## Saccharomyces cerevisiae HSP104, Heat shock protein 104

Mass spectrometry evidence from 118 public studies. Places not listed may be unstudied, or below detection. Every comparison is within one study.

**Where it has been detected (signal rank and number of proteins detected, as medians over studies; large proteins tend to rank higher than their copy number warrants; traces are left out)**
colonies | rank 54 of 2500 (1 study)
cultured cells | rank 130 of 2800 (97 studies, middle half 53 to 240)
meiotic cells | rank 140 of 2600 (1 study)
yeast bread (Triticum aestivum with Saccharomyces cerevisiae) | rank 170 of 1400 (1 study)

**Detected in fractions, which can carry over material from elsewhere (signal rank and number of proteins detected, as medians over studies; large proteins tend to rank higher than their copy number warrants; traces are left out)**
cultured cells, vacuoles | rank 72 of 1200 (3 studies, 44 to 290)
cultured cells, crude membranes | rank 130 of 3500 (1 study)
cultured cells, chromatin | rank 240 of 4300 (2 studies, 200 to 280)
cultured cells, soluble fraction | rank 190 of 2200 (4 studies, 150 to 280)
cultured cells, insoluble fraction | rank 250 of 3000 (2 studies, 170 to 330)
cultured cells, ER membranes, Rtn1 immunoisolation | rank 260 of 2300 (1 study)
cultured cells, cytosol | rank 430 of 2600 (1 study)
cultured cells, nucleus | rank 520 of 3400 (2 studies)
cultured cells, mitochondria | rank 590 of 3000 (3 studies, 340 to 620)
cultured cells, 24,000 g pellet | rank 650 of 3400 (1 study)
cultured cells, 78,000 g pellet | rank 650 of 2800 (1 study)
cultured cells, 12,000 g pellet | rank 840 of 3600 (1 study)

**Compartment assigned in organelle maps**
cytosol | yeast cells

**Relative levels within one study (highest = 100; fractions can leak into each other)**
fractions of cultured cells: whole 100, crude membranes 32, carbonate-washed membranes 22, ER membranes, Rtn1 immunoisolation 19
fractions of cultured cells: 100 kDa filter retentate 100, 50 kDa filter retentate 60, 30 kDa filter retentate 45
fractions of cultured cells: cytosol 100, 24,000 g pellet 51, 12,000 g pellet 42, 78,000 g pellet 41, down to 6,000 g pellet 29

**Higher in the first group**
stationary phase vs logarithmic phase, both in YPD medium, in Saccharomyces cerevisiae cells: 2.4x (n=2)
tunicamycin (4 h) vs untreated, in wild-type Saccharomyces cerevisiae cells grown in SCD medium: 4.7x (n=4)
tunicamycin (2 h) vs untreated, in wild-type Saccharomyces cerevisiae cells grown in SCD medium: 1.5x (n=4)
rpn4 deletion vs wild type, both untreated, in wild-type Saccharomyces cerevisiae cells grown in SCD medium: 4.7x (n=4)
37 °C for 30 min vs 25 °C, in Saccharomyces cerevisiae cultures (total lysate): 5.3x (n=3)
42 °C for 30 min vs 25 °C, in Saccharomyces cerevisiae cultures (total lysate): 5.8x (n=3)
37 °C for 30 min vs 25 °C, in soluble fraction of Saccharomyces cerevisiae cultures: 5.9x (n=6)
42 °C for 30 min vs 25 °C, in soluble fraction of Saccharomyces cerevisiae cultures: 6.2x (n=6); this study has 5 more such comparisons
heat stress 37 °C for 30 min vs 25 °C, both with bortezomib, in Saccharomyces cerevisiae cells in culture, treated with bortezomib: 5.6x (n=3)
heat stress 42 °C for 30 min vs 25 °C, both with bortezomib, in Saccharomyces cerevisiae cells in culture, treated with bortezomib: 7x (n=3)
ups1Δ vs wild type, in Saccharomyces cerevisiae cells grown in synthetic complete glucose medium: 2.2x (n=4)
42 °C for 60 min vs 25 °C, wild type, in Saccharomyces cerevisiae cells: 14x (n=3)
37 °C for 60 min vs 25 °C, wild type, in Saccharomyces cerevisiae cells: 6.1x (n=2)
42 °C for 60 min vs 25 °C, Hsf1-depleted Msn2/4-deleted cells, in Saccharomyces cerevisiae cells: 1.7x (n=3)
42 °C for 30 min vs 25 °C, control strain, in Saccharomyces cerevisiae anchor-away strain cells: 6.6x (n=3)
41°C for 4 h vs 25°C, in wild-type, in Saccharomyces cerevisiae BY4741 cells grown in YPD: 13x (n=3)
heat stress (39 C) vs unstressed, in formaldehyde cross-linked total lysate (low-speed clarified) of Saccharomyces cerevisiae cells expressing Myc-tagged Tpk3: 11x (n=3)
heat stress (39 C) vs unstressed, supernatant fraction, in high-speed sedimentation fractions of cross-linked lysate of Saccharomyces cerevisiae cells expressing Myc-tagged Tpk3: 9.8x (n=3)
2 h glycerol at 37°C vs glucose, wild type, in Saccharomyces cerevisiae BY4741 cells: 3.5x (n=4)
desiccated and rehydrated soluble fraction vs total lysate, in clarified lysate of Saccharomyces cerevisiae BY4742 cells from log-phase culture: 1.9x (n=3)
8 mM DTT (2 h) vs untreated, in whole-cell homogenate of Saccharomyces cerevisiae (strain SSY122) cells grown in SCD medium: 2.6x (n=3)
2 ug/ml tunicamycin (3 h) vs untreated, in whole-cell homogenate of Saccharomyces cerevisiae (strain SSY122) cells grown in SCD medium: 2.4x (n=3)
ethanol vs glucose as carbon source, wild type, in Saccharomyces cerevisiae cells: 4.4x (n=4)
PSD1 overexpression import stress vs no stress, in whole-cell lysates of W303 yeast expressing V5-Pdr3: 1.7x (n=3)
prior heat shock vs no heat shock, 1 h glucose starvation, in haploid Saccharomyces cerevisiae cells grown in SCD medium: 7.2x (n=4)
prior heat shock vs no heat shock, 20 h glucose starvation, in haploid Saccharomyces cerevisiae cells grown in SCD medium: 5.5x (n=4)
prior heat shock vs no heat shock, 1 h glucose starvation with antimycin A, in haploid Saccharomyces cerevisiae cells grown in SCD medium: 9.9x (n=4)
prior heat shock vs no heat shock, 20 h glucose starvation with antimycin A, in haploid Saccharomyces cerevisiae cells grown in SCD medium: 10x (n=4)
37 °C vs 23 °C in wild type, in mitochondria isolated from Saccharomyces cerevisiae YPH499 cells: 3.2x (n=4)

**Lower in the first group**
psr1 psr2 double deletion vs wild type, in Saccharomyces cerevisiae P1 strain colonies grown 4 days on GMA medium: 1.5x (n=3)
24 h vs start of fermentation, in Saccharomyces cerevisiae yeast cells in beer fermentation: 1.8x (n=2)
12 °C vs 30 °C, in Saccharomyces cerevisiae bioethanol strain Ethanol Red grown in anaerobic glucose-limited chemostats: 1.8x (n=3)
Hsf1 depletion with Msn2/Msn4 deletion vs wild type, at 37 °C for 60 min, in Saccharomyces cerevisiae cells: 6.7x (n=2)
Hsf1 depletion with Msn2/Msn4 deletion vs wild type, at 42 °C for 60 min, in Saccharomyces cerevisiae cells: 14x (n=3)
Hsf1 depletion with Msn2/Msn4 deletion vs control strain, at 25 °C, in Saccharomyces cerevisiae anchor-away strain cells: 1.9x (n=3)
Hsf1 depletion with Msn2/Msn4 deletion vs control strain, at 37 °C for 30 min, in Saccharomyces cerevisiae anchor-away strain cells: 16x (n=3)
Hsf1 depletion with Msn2/Msn4 deletion vs control strain, at 42 °C for 30 min, in Saccharomyces cerevisiae anchor-away strain cells: 17x (n=3)
2 h recovery vs YPE growth, wild type, in Saccharomyces cerevisiae cells: 1.9x (n=3)
atg13 deletion vs wild type, both under nitrogen starvation, in Saccharomyces cerevisiae W303-derived yeast cells: 1.7x (n=3)
atg13 pho81 double deletion vs wild type, both under nitrogen starvation, in Saccharomyces cerevisiae W303-derived yeast cells: 1.8x (n=3)
glucose starvation in SC medium for 1 h vs exponential growth in glucose medium, in haploid Saccharomyces cerevisiae cells grown in SCD medium: 1.5x (n=4)
antimycin A vs no antimycin A, 20 h glucose starvation, in haploid Saccharomyces cerevisiae cells grown in SCD medium: 1.8x (n=4)

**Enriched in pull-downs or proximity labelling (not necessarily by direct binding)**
HA-PUB1 WT pull-down vs background control pull-down, in anti-HA pull-downs from Saccharomyces cerevisiae cell lysates: 3.7x (n=5)
HA-PUB1 mutant N pull-down vs background control pull-down, in anti-HA pull-downs from Saccharomyces cerevisiae cell lysates: 3.3x (n=5)
ALFA-tagged Lcb1 lacking transmembrane helix 1 pull-down vs untagged control pull-down, in anti-ALFA pull-downs from Saccharomyces cerevisiae cells: 2.8x (n=3)

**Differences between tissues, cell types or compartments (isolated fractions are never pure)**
pellet vs supernatant fraction, unstressed, in high-speed sedimentation fractions of cross-linked lysate of Saccharomyces cerevisiae cells expressing Myc-tagged Tpk3: 2.4x lower (n=3)
Elo3-isolated ER membranes vs whole cell lysate, in Saccharomyces cerevisiae cells expressing Elo3 bait grown in SCD complete medium: 2.2x lower (n=3)
Rtn1-isolated ER membranes vs whole cell lysate, in Saccharomyces cerevisiae cells expressing Rtn1 bait grown in SCD complete medium: 2.2x lower (n=3)

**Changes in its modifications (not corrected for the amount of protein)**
S206 phosphorylation (P31539): 8 days of starvation vs exponential growth, both untreated, in Saccharomyces cerevisiae cells grown in SD medium: 22x higher (n=3)
S206 phosphorylation (P31539): heat shock vs exponential growth, both untreated, in Saccharomyces cerevisiae cells grown in SD medium: 5.1x higher (n=3)
S206 phosphorylation (P31539): starvation vs exponential growth, in Saccharomyces cerevisiae BY4741 cells: 2.1x higher (n=2)
S370 phosphorylation (P31539): rapamycin for 1 h vs untreated, in npr1 deletion cells, in Saccharomyces cerevisiae cells grown in synthetic dextrose complete medium: 1.6x higher (n=3)
S454 phosphorylation (P31539): 8 days of starvation vs exponential growth, both untreated, in Saccharomyces cerevisiae cells grown in SD medium: quantified only in day 8 untreated (n=3)
S535 phosphorylation (P31539): rapamycin for 1 h vs untreated, in npr1 deletion cells, in Saccharomyces cerevisiae cells grown in synthetic dextrose complete medium: 2.7x higher (n=3)
S547 phosphorylation (P31539): rapamycin for 1 h vs untreated, in npr1 deletion cells, in Saccharomyces cerevisiae cells grown in synthetic dextrose complete medium: 2.4x higher (n=3)
S562 phosphorylation (P31539): nitrogen starvation vs exponential growth, wild type, in Saccharomyces cerevisiae wild-type cells grown in synthetic dextrose complete medium: 1.8x higher (n=6)
S577 phosphorylation (P31539): starvation vs exponential growth, in Saccharomyces cerevisiae BY4741 cells: 11x higher (n=2)
T162 phosphorylation (P31539): nitrogen starvation vs exponential growth, wild type, in Saccharomyces cerevisiae wild-type cells grown in synthetic dextrose complete medium: 2.4x higher (n=6)
T499 phosphorylation (P31539): nitrogen starvation vs exponential growth, wild type, in Saccharomyces cerevisiae wild-type cells grown in synthetic dextrose complete medium: 1.5x lower (n=6)
T87 phosphorylation (P31539): 8 days of starvation vs exponential growth, both untreated, in Saccharomyces cerevisiae cells grown in SD medium: quantified only in day 8 untreated (n=3)